## TG 14:1_36:1

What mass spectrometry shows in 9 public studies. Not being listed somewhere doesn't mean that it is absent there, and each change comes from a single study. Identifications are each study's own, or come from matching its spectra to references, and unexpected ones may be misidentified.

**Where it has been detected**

- blood plasma (Homo sapiens) | 3 studies
- blood serum (Homo sapiens) | 1 study
- umbilical cord blood plasma (Homo sapiens) | 1 study
- MCF-7 cells (Homo sapiens) | 1 study
- T-47D cells (Homo sapiens) | 1 study
- A549 cells (Homo sapiens) | 1 study
- bone marrow-derived macrophages (Mus musculus) | 1 study
- white adipose tissue (Myotis lucifugus) | 1 study

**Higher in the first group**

- TLR2 ligand (48 h) vs untreated — bone marrow-derived macrophages from male C57BL/6J mice — 1.6-fold (n=4)
- TLR3 ligand (48 h) vs untreated — bone marrow-derived macrophages from male C57BL/6J mice — 4.2-fold (n=4)
- TLR4 ligand (48 h) vs untreated — bone marrow-derived macrophages from male C57BL/6J mice — 6.2-fold (n=4)
- TLR7 ligand (48 h) vs untreated — bone marrow-derived macrophages from male C57BL/6J mice — 2.2-fold (n=4); this study has 4 more such comparisons
- TLR3 ligand (24 h) vs untreated — bone marrow-derived macrophages differentiated in culture from C57BL/6J mice — 1.6-fold (n=4)
- TLR3 ligand (48 h) vs untreated — bone marrow-derived macrophages differentiated in culture from C57BL/6J mice — 2.2-fold (n=4)
- TLR4 ligand (48 h) vs untreated — bone marrow-derived macrophages differentiated in culture from C57BL/6J mice — 2.1-fold (n=4)
- TLR3 ligand (48 h) vs untreated, wild type — bone marrow-derived macrophages from C57BL/6J mice — 2.3-fold (n=3)
- TLR4 ligand (48 h) vs untreated, wild type — bone marrow-derived macrophages from C57BL/6J mice — 1.8-fold (n=4)
- TLR3 ligand (48 h) vs untreated — bone marrow-derived macrophages from C57BL/6J mice — 10-fold (n=4)
- TLR4 ligand (48 h) vs untreated — bone marrow-derived macrophages from C57BL/6J mice — 3.5-fold (n=4)
- TLR7 ligand (48 h) vs untreated — bone marrow-derived macrophages from C57BL/6J mice — 3.6-fold (n=4)
- TLR9 ligand (48 h) vs untreated — bone marrow-derived macrophages from C57BL/6J mice — 1.9-fold (n=4)
- TLR4 ligand (48 h) vs untreated, in MyD88 knockout — bone marrow-derived macrophages from C57BL/6J mice — 1.7-fold (n=4)
- interferon-gamma vs untreated — bone marrow-derived macrophages from C57BL/6J mice, wild-type — 1.6-fold (n=4)
- TLR3 ligand vs untreated — bone marrow-derived macrophages from C57BL/6J mice, wild-type — 5.1-fold (n=4)
- TLR4 ligand vs untreated — bone marrow-derived macrophages from C57BL/6J mice, wild-type — 2.3-fold (n=4)
- TLR4 ligand plus interferon-gamma vs untreated — bone marrow-derived macrophages from C57BL/6J mice, wild-type — 7.1-fold (n=4); this study has 3 more such comparisons
- giredestrant plus palbociclib (7 days) vs DMSO — human MCF-7 breast cancer cells — 2.1-fold (n=4)

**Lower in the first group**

- giredestrant (1 nM, 7 days) vs DMSO — human T-47D breast cancer cells — 1.6-fold (n=4)
- giredestrant plus palbociclib (7 days) vs DMSO — human T-47D breast cancer cells — 2.2-fold (n=4)